== Homo sapiens EMD (Emerin) [P50402] (entries 1 to 267 of 1071) ==

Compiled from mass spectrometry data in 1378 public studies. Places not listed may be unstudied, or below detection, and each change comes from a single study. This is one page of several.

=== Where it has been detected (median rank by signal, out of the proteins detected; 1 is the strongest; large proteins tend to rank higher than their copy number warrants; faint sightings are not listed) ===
IMR-90 cells; rank 250 of 7500 (1 study)
glioblastoma stem cells; rank 210 of 2900 (2 studies, 150 to 270)
H1975 cells; rank 210 of 3000 (1 study)
glioma stem cells; rank 350 of 7000 (3 studies, 240 to 600)
hCMEC/D3 cells; rank 310 of 5500 (2 studies, 190 to 430)
Flp-In T-REx 293 cells; rank 400 of 8300 (1 study)
HMC3 cells; rank 400 of 8100 (2 studies, 55 to 750)
kidney tubules; rank 320 of 5000 (1 study)
LX-2 cells; rank 390 of 7300 (2 studies, 270 to 510)
H460 cells; rank 340 of 4800 (2 studies, 140 to 530)
neuroepithelial stem cells; rank 290 of 3200 (1 study)
jejunal enteroids; rank 420 of 6700 (1 study)
EBC-1 cells; rank 370 of 5000 (2 studies, 180 to 560)
CD4+ CAR-T cells; rank 390 of 5100 (1 study)
AC16 cells; rank 450 of 6500 (2 studies, 440 to 450)
prostate tumor orthograft (Homo sapiens with Mus musculus); rank 310 of 3000 (1 study)
GAMG cells; rank 500 of 7000 (2 studies, 260 to 740)
OMM2.3 cells; rank 350 of 3300 (1 study)
pancreatic cancer cells; rank 500 of 6300 (3 studies, 94 to 800)
vertebra bone marrow; rank 470 of 5400 (1 study)
platelets; rank 380 of 3300 (6 studies, 250 to 1700)
BEAS-2B cells; rank 470 of 5100 (2 studies, 370 to 570)
SK-MEL-2 cells; rank 540 of 6600 (1 study)
vertebra; rank 510 of 5700 (1 study)
H441 cells; rank 590 of 7600 (3 studies, 530 to 1700)
LPS141 cells; rank 560 of 6600 (1 study)
thyroid; rank 300 of 1900 (1 study)
TIG-3 cells; rank 570 of 6700 (1 study)
PSN1 cells; rank 670 of 8900 (1 study)
articular chondrocytes; rank 600 of 7200 (1 study)
CD8+ CAR-T cells; rank 570 of 6400 (1 study)
Hs 578T cells; rank 550 of 5800 (1 study)
SCC61 cells; rank 410 of 3300 (1 study)
HEK293T cells (Homo sapiens with Severe acute respiratory syndrome coronavirus 2); rank 520 of 5200 (1 study)
BLM cells; rank 640 of 7700 (1 study)
RCC4 cells; rank 580 of 6300 (1 study)
proximal tubular epithelial cells; rank 580 of 6400 (1 study)
cholangiocytes; rank 640 of 7500 (1 study)
GSC456 glioblastoma stem cells; rank 620 of 7000 (1 study)
iPSC-derived astrocytes; rank 620 of 6800 (4 studies, 380 to 960)
melanoma tumor; rank 390 of 2700 (1 study)
KYSE-270 cells; rank 710 of 8300 (1 study)
induced hepatocytes; rank 610 of 5900 (1 study)
SaOS-2 cells; rank 670 of 7000 (1 study)
differentiated neurons; rank 450 of 3200 (1 study)
SF188 cells; rank 420 of 2800 (1 study)
LN-18 cells; rank 390 of 2300 (1 study)
skin tumor; rank 660 of 6500 (1 study)
CuFi-5 cells; rank 500 of 3700 (1 study)
MFM223 and MDA-MB-231 cells; rank 680 of 6900 (1 study)
Panc-1 cells; rank 620 of 5600 (8 studies, middle half 470 to 1000)
head and neck squamous cell carcinoma tumor; rank 800 of 9200 (1 study)
HFF-1 cells (Homo sapiens with Monkeypox virus); rank 470 of 3000 (1 study)
skull; rank 560 of 4200 (2 studies, 460 to 660)
SNU-387 cells; rank 690 of 6300 (2 studies, 410 to 970)
iPSC-derived midbrain progenitor cells; rank 710 of 6700 (1 study)
BxPC-3 cells; rank 510 of 3300 (3 studies, 460 to 520)
KM12 cells; rank 730 of 6700 (1 study)
T24 cells; rank 680 of 5700 (3 studies, 450 to 1000)
T-REx-293 cells; rank 760 of 7100 (2 studies, 530 to 980)
OE33 cells; rank 610 of 4600 (2 studies, 600 to 620)
HEK293 Flp-In cells; rank 830 of 8400 (1 study)
OMM2.5 cells; rank 530 of 3400 (1 study)
HSMM-C3 cells; rank 590 of 4100 (1 study)
NCI-H1975 cells; rank 680 of 5500 (2 studies, 640 to 720)
hTERT-BJ-5ta fibroblasts; rank 440 of 2300 (1 study)
gastric cancer cell lines; rank 800 of 7500 (1 study)
pelvis bone marrow; rank 680 of 5500 (1 study)
lung adenocarcinoma cells; rank 790 of 7100 (2 studies, 580 to 1000)
SQ20B cells; rank 540 of 3200 (1 study)
HaCaT cells (Homo sapiens with Human alphaherpesvirus 1); rank 720 of 5800 (1 study)
SK-MEL-147 cells; rank 850 of 8000 (1 study)
bone marrow mesenchymal stromal cells; rank 660 of 4800 (2 studies, 600 to 720)
colorectal cancer organoids; rank 750 of 6200 (3 studies, 520 to 1700)
CHME3 cells; rank 580 of 3800 (1 study)
HEK293A cells; rank 630 of 4400 (1 study)
BeWo b30 cells; rank 610 of 4000 (1 study)
Expi293F cells; rank 570 of 3400 (1 study)
U251 cells; rank 720 of 5400 (3 studies, 690 to 1100)
lung airway cells; rank 380 of 1500 (1 study)
ABC-1 cells; rank 580 of 3300 (1 study)
NCI-H23 cells; rank 740 of 5400 (2 studies, 430 to 1100)
prostate cancer cells; rank 850 of 7100 (3 studies, 590 to 1100)
neural stem cells; rank 930 of 8400 (2 studies, 860 to 1000)
limbal epithelial stem cells; rank 660 of 4100 (1 study)
MDA-MB-468 cells; rank 750 of 5400 (4 studies, 380 to 1100)
ERα-CALUX cells; rank 710 of 4700 (1 study)
testicular peritubular cells; rank 530 of 2600 (2 studies, 280 to 770)
hESC-derived organoids; rank 880 of 7200 (1 study)
451Lu cells; rank 660 of 4000 (1 study)
brain microvascular endothelial cells; rank 730 of 4900 (5 studies, 600 to 970)
cortical plate; rank 530 of 2600 (1 study)
Huh7 xenograft tumor (Homo sapiens with Mus musculus); rank 700 of 4400 (1 study)
spleen; rank 600 of 3200 (1 study)
HaCaT cells; rank 740 of 4900 (6 studies, 320 to 1100)
prostate cancer organoids; rank 900 of 7100 (1 study)
RH36 cells; rank 700 of 4300 (1 study)
EA.hy926 cells; rank 950 of 7900 (2 studies, 680 to 1200)
SNU-423 cells; rank 870 of 6600 (1 study)
NCI-H660 cells; rank 1000 of 9500 (1 study)
NUGC-4 cells; rank 520 of 2300 (1 study)
LM3 cells; rank 780 of 5300 (1 study)
HEK293T cells (Homo sapiens with Human immunodeficiency virus 2); rank 310 of 820 (1 study)
NBL-S cells; rank 680 of 3900 (1 study)
synovial fibroblasts; rank 690 of 4100 (2 studies, 480 to 900)
CD4+ T cells; rank 780 of 5200 (4 studies, 270 to 930)
SK-HEP-1 cells; rank 660 of 3600 (1 study)
U-87 MG cells; rank 790 of 5200 (4 studies, 660 to 1100)
bronchial epithelial cells (Homo sapiens with Severe acute respiratory syndrome-related coronavirus); rank 810 of 5400 (1 study)
diffuse intrinsic pontine glioma cells; rank 560 of 2600 (1 study)
blood platelets; rank 560 of 2600 (4 studies, 380 to 1600)
OPM-2 cells; rank 1000 of 8100 (1 study)
SW480 cells; rank 890 of 6500 (9 studies, middle half 760 to 1100)
dermal fibroblasts; rank 810 of 5300 (10 studies, middle half 560 to 1000)
OECM-1 cells; rank 910 of 6700 (1 study)
pericytes (Homo sapiens with Severe acute respiratory syndrome coronavirus 2); rank 900 of 6500 (1 study)
astrocytes; rank 710 of 4000 (3 studies, 600 to 1300)
bronchial epithelial cells (Homo sapiens with Severe acute respiratory syndrome coronavirus 2); rank 830 of 5400 (1 study)
neuroblastoma cells; rank 700 of 3800 (1 study)
BE(2)-C cells; rank 840 of 5400 (2 studies, 640 to 1000)
SK-N-BE(2) cells; rank 920 of 6600 (2 studies, 750 to 1100)
ChiPS4 cells; rank 710 of 3900 (1 study)
CHP-212 cells; rank 500 of 1900 (1 study)
pancreatic ductal adenocarcinoma cells; rank 440 of 1400 (1 study)
JHOC-5 cells; rank 960 of 6900 (2 studies, 690 to 1200)
JSQ-3 cells; rank 660 of 3300 (1 study)
stem cell-derived islets; rank 800 of 4700 (1 study)
fibroblasts; rank 880 of 5700 (6 studies, 620 to 2100)
dermis; rank 590 of 2500 (2 studies, 540 to 640)
lymphoma cell lines; rank 1100 of 9100 (1 study)
endothelial colony forming cells; rank 1100 of 8300 (1 study)
medulloblastoma tumor; rank 1100 of 8300 (1 study)
MDA-MB-435 cells; rank 530 of 2000 (1 study)
HEK293T cells; rank 860 of 5200 (47 studies, middle half 630 to 1100)
SUM159PT cells; rank 890 of 5500 (5 studies, 360 to 1800)
SK-BR-3 cells; rank 800 of 4500 (2 studies, 570 to 1000)
lentoid bodies; rank 1100 of 8700 (1 study)
SK-MEL-28 cells; rank 1000 of 7000 (2 studies, 780 to 1200)
endometrial organoids; rank 390 of 1100 (1 study)
H226 cells; rank 680 of 3100 (1 study)
SCC-25 cells; rank 700 of 3300 (1 study)
BT-20 cells; rank 950 of 6000 (2 studies, 800 to 1100)
epithelial cells; rank 660 of 2900 (1 study)
HFF-1 cells; rank 840 of 4700 (4 studies, 440 to 990)
pelvis; rank 910 of 5400 (1 study)
PC-3 cells; rank 940 of 5800 (10 studies, middle half 730 to 1400)
N/TERT-1 keratinocytes; rank 1000 of 6900 (1 study)
HEL cells; rank 920 of 5500 (1 study)
glomeruli; rank 500 of 1600 (3 studies, 240 to 830)
MEG-01 cells; rank 1100 of 7300 (2 studies, 440 to 1700)
mesenchymal stem cells; rank 860 of 4800 (4 studies, 470 to 2400)
VCaP cells; rank 980 of 6300 (2 studies, 890 to 1100)
coronary artery endothelial cells; rank 860 of 4700 (3 studies, 790 to 3200)
pericytes (Homo sapiens with Human immunodeficiency virus 1 with Severe acute respiratory syndrome coronavirus 2); rank 1000 of 6500 (1 study)
NUGC cells; rank 590 of 2200 (1 study)
1BR3-hTERT cells; rank 1100 of 7400 (1 study)
duodenum; rank 430 of 1200 (1 study)
thoracic aorta; rank 1000 of 6800 (1 study)
OVSAHO cells; rank 880 of 5000 (1 study)
H1688 cells; rank 580 of 2200 (1 study)
WPMY-1 cells; rank 700 of 3100 (1 study)
amniotic fluid cells; rank 650 of 2700 (1 study)
gingival fibroblasts (Homo sapiens with Human alphaherpesvirus 1); rank 910 of 5200 (1 study)
BT-549 cells; rank 970 of 5900 (4 studies, 380 to 3200)
KGN cells; rank 810 of 4100 (3 studies, 710 to 860)
ventricular zone; rank 640 of 2600 (1 study)
liver metastasis; rank 1100 of 7000 (1 study)
Calu-3 cells; rank 1100 of 7400 (2 studies, 680 to 1500)
22Rv1 cells; rank 910 of 5100 (9 studies, middle half 370 to 1400)
1321N1 cells; rank 1300 of 11000 (1 study)
induced pluripotent stem cells; rank 1100 of 7000 (20 studies, middle half 820 to 1500)
OV231 cells; rank 1100 of 7200 (1 study)
BT40 cells; rank 880 of 4600 (1 study)
trophectoderm-like cells; rank 1200 of 8600 (1 study)
lung microvascular endothelial cells; rank 880 of 4600 (1 study)
skin fibroblasts; rank 830 of 4100 (9 studies, middle half 620 to 1100)
HUVEC; rank 1000 of 6000 (7 studies, 400 to 2200)
HT-29 cells; rank 1100 of 7100 (6 studies, 660 to 1900)
SNU-C5 cells (Homo sapiens with Escherichia coli); rank 1200 of 9100 (1 study)
bone marrow; rank 800 of 3800 (2 studies, 400 to 1200)
HEK293 cells; rank 980 of 5700 (50 studies, middle half 570 to 1200)
TT cells; rank 1200 of 8100 (1 study)
WI-38 cells; rank 660 of 2500 (1 study)
olfactory mucosa; rank 760 of 3300 (1 study)
LS180 cells; rank 1400 of 11000 (1 study)
dermal lymphatic endothelial cells; rank 900 of 4600 (1 study)
medulloblastoma; rank 1200 of 7700 (2 studies, 1000 to 1300)
MCF10A cells; rank 930 of 4900 (8 studies, middle half 870 to 1200)
olfactory bulb; rank 770 of 3300 (1 study)
valve interstitial cells; rank 1200 of 7600 (1 study)
LGG275 astrocytoma cells; rank 980 of 5300 (1 study)
A549 cells (Homo sapiens with Influenza A virus); rank 1100 of 7100 (4 studies, 920 to 1400)
A431 cells; rank 1100 of 6200 (4 studies, 860 to 1400)
endothelial cells; rank 690 of 2700 (2 studies, 510 to 880)
thyroid gland; rank 850 of 4000 (3 studies, 570 to 1700)
SNU-C5 cells; rank 1200 of 8000 (1 study)
NLF cells; rank 810 of 3600 (1 study)
HAP1 cells; rank 1100 of 7000 (12 studies, middle half 840 to 1400)
iPSC-derived cardiomyocyte differentiation culture; rank 890 of 4400 (1 study)
iPSC-derived midbrain dopaminergic neurons; rank 1100 of 6800 (2 studies)
aortic valve; rank 840 of 3800 (1 study)
HSC-6 cells; rank 780 of 3200 (1 study)
PNT1A cells; rank 1000 of 5300 (1 study)
Hs 766T cells; rank 710 of 2700 (1 study)
SIG-M5 cells; rank 1000 of 5800 (1 study)
Kasumi-1 cells; rank 990 of 5200 (2 studies, 780 to 1200)
SK-N-BE(2)-C cells; rank 940 of 4700 (1 study)
leukemic stem/progenitor cells; rank 1200 of 7800 (1 study)
intrahepatic cholangiocarcinoma cell lines; rank 710 of 2700 (1 study)
differentiated SH-SY5Y cells; rank 500 of 1300 (1 study)
HFF-1 cells (Homo sapiens with Human betaherpesvirus 5); rank 980 of 5100 (1 study)
NCM460 cells; rank 510 of 1300 (1 study)
acute myeloid leukemia cells; rank 910 of 4300 (1 study)
lung endothelial cells; rank 1300 of 8500 (1 study)
neural progenitor cells; rank 1100 of 5700 (5 studies, 950 to 1200)
C-28/I2 cells; rank 860 of 3800 (1 study)
trophectoderm stem cells; rank 760 of 3000 (1 study)
K562 cells; rank 1100 of 5900 (24 studies, middle half 740 to 1400)
EGI-1 cells; rank 1100 of 5800 (1 study)
U937 cells; rank 1000 of 5400 (6 studies, 740 to 2300)
SH-SY5Y cells; rank 1200 of 7100 (15 studies, middle half 890 to 1700)
A549 cells (Homo sapiens with Influenza B virus); rank 1000 of 5300 (1 study)
mitral valve; rank 610 of 1900 (2 studies, 400 to 810)
bronchial epithelial cells; rank 860 of 3700 (3 studies, 840 to 1100)
NCI-H292 cells; rank 1100 of 6000 (1 study)
tumor pericytes; rank 1100 of 5600 (1 study)
rectal cancer; rank 890 of 4000 (1 study)
A549 cells; rank 1100 of 6200 (29 studies, middle half 820 to 1300)
NCI-H2030 cells; rank 1100 of 5600 (2 studies, 610 to 1500)
cortical organoids; rank 990 of 4900 (4 studies, 690 to 1400)
iPSC-derived dopaminergic neurons; rank 1300 of 8800 (1 study)
A549-ACE2 cells (Homo sapiens with Severe acute respiratory syndrome coronavirus 2); rank 1100 of 5700 (3 studies, 990 to 1600)
HT-1080 cells; rank 1000 of 5000 (5 studies, 600 to 1500)
RD cells; rank 1300 of 7700 (2 studies, 1000 to 1500)
jejunal enterocytes; rank 1100 of 6200 (1 study)
skin organoid epidermis; rank 1200 of 7100 (1 study)
ES-2 cells; rank 990 of 4800 (1 study)
MDA-MB-436 cells; rank 580 of 1600 (1 study)
fibroblasts (Homo sapiens with Human betaherpesvirus 5); rank 1200 of 6900 (1 study)
kidney endothelial cells; rank 1300 of 8500 (1 study)
MKN45 cells; rank 710 of 2400 (1 study)
soleus muscle; rank 980 of 4700 (2 studies, 820 to 1100)
iPSC-derived cortical neurons; rank 1100 of 5500 (2 studies, 760 to 1400)
blood; rank 840 of 3400 (1 study)
skull bone marrow; rank 950 of 4300 (1 study)
HUVEC-CS cells; rank 1100 of 5900 (1 study)
A549-ACE2 cells (Homo sapiens with Severe acute respiratory syndrome-related coronavirus); rank 1100 of 5700 (1 study)
Mono-Mac-6 cells; rank 1100 of 6000 (1 study)
microglia; rank 1200 of 7200 (1 study)
pancreatic cancer cell lines; rank 860 of 3500 (1 study)
cardiac endothelial cells; rank 1300 of 8400 (1 study)
H1944 cells; rank 750 of 2700 (1 study)
Tig120 fibroblasts; rank 860 of 3500 (1 study)
epidermal keratinocytes; rank 860 of 3400 (2 studies, 800 to 910)
SKOV3-IP1 cells; rank 1200 of 6300 (1 study)
internal thoracic artery endothelial cells; rank 810 of 3000 (1 study)
pluripotent stem cell-derived neurons; rank 940 of 4100 (1 study)
KM12SM cells; rank 1200 of 6700 (1 study)
HCT116 cells; rank 1100 of 5300 (33 studies, middle half 790 to 1300)
HMEC-1 cells; rank 850 of 3300 (1 study)
jejunal mucosa; rank 1200 of 6400 (1 study)
cardiac fibroblasts; rank 840 of 3200 (2 studies, 680 to 1000)
coronary artery smooth muscle cells; rank 890 of 3600 (2 studies, 800 to 990)
brown adipocytes; rank 820 of 3100 (1 study)
MIA PaCa-2 cells; rank 1100 of 5200 (12 studies, middle half 790 to 1200)
pluripotent stem cells; rank 1100 of 5600 (1 study)
HL-60 cells; rank 1100 of 5400 (5 studies, 590 to 2200)